== Snx8 Sorting nexin-8 in Mus musculus ==

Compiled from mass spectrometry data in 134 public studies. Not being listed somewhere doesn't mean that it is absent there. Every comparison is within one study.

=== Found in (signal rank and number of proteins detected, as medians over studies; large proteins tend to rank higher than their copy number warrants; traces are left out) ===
- MIN6 cells; rank 860 of 8300 (1 study)
- N9 microglia; rank 1100 of 6300 (1 study)
- liver endothelial cells; rank 920 of 4100 (1 study)
- bone marrow-derived macrophages; rank 1400 of 6100 (9 studies, middle half 1200 to 1600)
- liver sinusoidal endothelial cells; rank 1400 of 6500 (1 study)
- MH22a cells; rank 1500 of 6300 (1 study)
- preosteoclasts; rank 1400 of 5600 (1 study)
- Hoxb8-derived macrophages; rank 1500 of 5100 (2 studies, 960 to 2000)
- immortalized macrophages; rank 1600 of 4900 (1 study)
- macrophages; rank 1700 of 5500 (2 studies, 1500 to 1900)
- spinal cord macrophages; rank 2200 of 8400 (1 study)
- mini-oocytes; rank 1900 of 6000 (1 study)
- glomeruli; rank 2700 of 9700 (1 study)
- peritoneal macrophages; rank 2300 of 6800 (1 study)
- gonadal white adipocytes; rank 2700 of 7600 (1 study)
- BV-2 cells; rank 2400 of 6100 (4 studies, 1000 to 3600)
- Hepa 1-6 cells; rank 2700 of 7800 (1 study)
- cultured microglia; rank 2600 of 7000 (1 study)
- full-grown oocytes; rank 2000 of 4200 (1 study)
- podocytes; rank 2700 of 7400 (1 study)
- microglia; rank 2600 of 6700 (4 studies, 1700 to 5800)
- Neuro-2a cells; rank 2800 of 7200 (2 studies, 2500 to 3200)
- blastocyst; rank 2400 of 5200 (2 studies)
- B16-F10 cells; rank 2900 of 7400 (1 study)
- activated B cells; rank 3000 of 7800 (2 studies, 3000 to 3100)
- kidney tubules; rank 2700 of 6100 (2 studies, 2600 to 2900)
- J774A.1 cells; rank 2700 of 5900 (1 study)
- GT1-7 cells; rank 2200 of 3700 (1 study)
- Pfa1 cells; rank 2300 of 4100 (1 study)
- osteoclasts; rank 2100 of 3400 (1 study)
- kidney; rank 2800 of 5800 (16 studies, middle half 2100 to 3200)
- IMG microglial cells; rank 3300 of 7700 (2 studies, 3100 to 3500)
- MEF cells; rank 2700 of 5100 (1 study)
- spinal cord stem cell cultures; rank 2700 of 4900 (1 study)
- oocytes; rank 2600 of 4700 (2 studies, 1800 to 3500)
- fibroblasts; rank 3500 of 7900 (1 study)
- immortalized bone marrow-derived macrophages; rank 2900 of 5400 (2 studies, 2500 to 3200)
- B cells; rank 3300 of 6800 (2 studies, 2800 to 3700)
- lung tumor; rank 3000 of 5500 (1 study)
- glomerulus; rank 3200 of 6100 (3 studies, 2600 to 3300)
- soleus muscle; rank 2800 of 4800 (1 study)
- splenic red pulp macrophages; rank 3300 of 6400 (1 study)
- E0771 cells; rank 3300 of 6000 (1 study)
- C2C12 cells; rank 3600 of 7200 (1 study)
- ML-1 cells; rank 3600 of 7000 (1 study)
- NSC-34 cells; rank 3400 of 6300 (1 study)
- RAW264.7 cells; rank 3300 of 5700 (2 studies, 2500 to 4000)
- cortical astrocytes; rank 3500 of 6500 (1 study)
- spermatogonia; rank 3400 of 5900 (2 studies, 2500 to 4300)
- NIH-3T3 cells; rank 3700 of 6800 (1 study)
- B16 cells; rank 3400 of 5600 (1 study)
- embryonic stem cells; rank 3900 of 7200 (3 studies, 2600 to 4500)
- LM3 cells; rank 3500 of 5800 (1 study)
- BMA3.1A7 cells; rank 3500 of 5500 (1 study)
- cancer-associated fibroblasts; rank 3500 of 5500 (1 study)
- CD8+ T cells; rank 4200 of 7700 (1 study)
- visceral adipose tissue; rank 4500 of 8700 (1 study)
- embryonic fibroblasts; rank 4100 of 6900 (10 studies, middle half 3700 to 4400)
- spermatocytes; rank 4200 of 7000 (1 study)
- subcutaneous adipose tissue; rank 4800 of 8700 (1 study)
- liver; rank 4500 of 7400 (10 studies, middle half 3900 to 5300)
- subcutaneous white adipose tissue; rank 4400 of 7100 (2 studies, 4200 to 4600)
- lung fibroblasts; rank 4500 of 7100 (1 study)
- epididymal white adipose tissue; rank 4400 of 6700 (2 studies, 4100 to 4700)
- cortical neurons; rank 5000 of 8600 (1 study)
- pancreatic islets; rank 4600 of 7200 (2 studies, 4000 to 5200)
- bone marrow inflammatory monocytes; rank 4500 of 6700 (1 study)
- testis; rank 5200 of 8600 (1 study)
- bone marrow; rank 5000 of 7600 (2 studies, 3900 to 6200)
- lung; rank 5300 of 8000 (2 studies, 4400 to 6200)
- brown adipose tissue; rank 5200 of 7900 (1 study)
- kidney glomerulus; rank 5600 of 8800 (1 study)
- spleen; rank 5600 of 8300 (3 studies, 4000 to 5800)
- hepatoma cells; rank 5800 of 8600 (1 study)
- primary neurons; rank 6400 of 9200 (1 study)
- brain; rank 6700 of 10000 (2 studies, 6500 to 6900)

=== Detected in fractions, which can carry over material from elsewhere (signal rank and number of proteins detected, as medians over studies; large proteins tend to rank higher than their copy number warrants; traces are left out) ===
- bone marrow-derived macrophages, phagosomes; rank 120 of 2100 (1 study)
- RAW264.7 cells, phagosomes; rank 540 of 2800 (1 study)
- primary hepatocytes, culture medium; rank 810 of 2900 (1 study)

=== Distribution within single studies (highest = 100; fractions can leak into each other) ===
- BV-2 cells 100, cultured microglia 37, microglia 3
- kidney 100, liver 44, brain 40

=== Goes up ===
- LPS + IL-4 stimulation vs naive [primary B cells from mouse lymph nodes, activated in culture]: 1.7-fold (n=3)
- LPS and IL-4 (24 h) vs naive [CD19+ B cells sorted from lymph nodes of adult C57BL/6 mice]: 1.8-fold (n=3)
- anti-CD40 + IL-4 (40 h) vs naive [B cells purified from lymph nodes of adult C57BL/6 mice]: 1.6-fold (n=3)
- Compound 27 Elovl1 inhibitor (7 days) vs vehicle [membrane fraction of bone marrow cells from INR leukemic mice co-cultured with bone marrow endothelial cells]: 2.6-fold (n=3)
- epiblast-like stem cells (72 h) vs 2iL ground state [mouse E14Tg2a embryonic stem cells]: quantified only in EpiLSC (n=3)
- heterozygous Chchd10 mutant knock-in vs wild type [heart tissue of mice]: 1.5-fold (n=4)
- Slc33a1 knockout with empty vector vs Slc33a1 cDNA add-back [Slc33a1 knockout KPK mouse lung cancer cells]: 1.8-fold (n=3)
- liver-specific Lonp1 knockout vs wild type [liver of mice]: 2-fold (n=3)
- 32 °C vs 37 °C, both in 350 mOsm/l medium [quiescent primary lung fibroblasts from mice, grown to confluence in culture]: 1.8-fold (n=2)
- IgE and IL-4 vs untreated [cultured primary mouse mast cells]: 1.7-fold (n=4)
- osmotic stress (sucrose 450 mosm/L, 24 h) vs control medium, both mock transfected [mouse embryonic fibroblast (MEF) cells]: 2.3-fold (n=5)
- osmotic stress (sucrose 450 mosm/L, 24 h) vs control medium, both Bpgm knockdown [mouse embryonic fibroblast (MEF) cells]: 1.9-fold (n=5)
- 4 weeks vs 1 week of age [spleen of C57BL/6J mice]: 1.8-fold (n=10)
- high-fat diet vs control diet [visceral white adipose tissue of adult male C57BL/6 mice]: 1.6-fold (n=6)

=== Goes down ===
- activated vs naive [primary B cells from mouse lymph nodes]: 1.5-fold (n=3)
- anti-CD40 (40 h) vs naive [B cells purified from lymph nodes of adult C57BL/6 mice]: 2.7-fold (n=3)
- anti-IgM (40 h) vs naive [B cells purified from lymph nodes of adult C57BL/6 mice]: 3.4-fold (n=3)
- anti-IgM + anti-CD40 (40 h) vs naive [B cells purified from lymph nodes of adult C57BL/6 mice]: 3.2-fold (n=3)
- anti-IgM + anti-CD40 + IL-4 (40 h) vs naive [B cells purified from lymph nodes of adult C57BL/6 mice]: 2-fold (n=3)
- anti-IgM + IL-4 (40 h) vs naive [B cells purified from lymph nodes of adult C57BL/6 mice]: 2.1-fold (n=3)
- CPT1 inhibitor vs none, both under mTOR inhibitor for 2 days [single pre-implantation mouse embryos]: quantified only in 2 d mTORi (n=5)
- 4 weeks vs 1 week of age [brain of C57BL/6J mice]: 2.3-fold (n=9)
- DSS colitis day 80 vs healthy [decellularized extracellular matrix of colon from mice]: 2.2-fold (n=5)
- unilateral ureteral obstruction vs sham operation [kidney of adult mice]: 2.7-fold (n=5)
- liver-specific Uox knockout vs control [kidney of mice with hepatocyte-specific Uox deletion and control mice]: 1.6-fold (n=6)
- Neisseria OMVs (50 µg/mL, 24 h) vs PBS [mouse macrophages in culture]: 2-fold (n=3)
- tirapazamine-resistant subline (kept in 5 µM tirapazamine) vs parental line [mouse MH22a hepatoma cells]: 1.6-fold (n=3)
- early pachytene vs zygotene spermatocytes [sorted male germ cells from mouse testis]: 3-fold (n=3)
- early diplotene vs late pachytene spermatocytes [sorted male germ cells from mouse testis]: quantified only in Late pachytene (n=3)
- cold (5 °C) vs thermoneutral (30 °C), 3 weeks [subcutaneous white adipose tissue of male C57BL/6J mice]: 1.6-fold (n=5)

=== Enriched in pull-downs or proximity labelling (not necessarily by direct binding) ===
- TMEM192-3xHA anti-HA LysoIP vs untagged background, cells without human APOE [anti-HA lysosome immunoprecipitates from mouse Neuro-2a neuroblastoma cells]: 8-fold (n=3)
- TMEM192-3xHA anti-HA LysoIP vs untagged background, cells expressing human APOE4 [anti-HA lysosome immunoprecipitates from mouse Neuro-2a neuroblastoma cells]: 9.1-fold (n=3)

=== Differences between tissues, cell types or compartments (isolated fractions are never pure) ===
- kidney vs brain [Mus musculus]: 2.5-fold higher (n=2)
- kidney vs liver, ZT4 [Mus musculus nuclear extract]: 3.4-fold higher (n=3)
- kidney vs liver, ZT7 [Mus musculus nuclear extract]: 2.7-fold higher (n=3)
- kidney vs liver, ZT10 [Mus musculus nuclear extract]: 5.1-fold higher (n=3)

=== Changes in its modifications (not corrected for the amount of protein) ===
- S450 phosphorylation (Q8CFD4): HBSS starvation (1 h) vs fed DMEM, in ULK1-re-expressing cells [ULK1/ULK2 double knockout mouse embryonic fibroblasts]: 1.7-fold lower (n=5)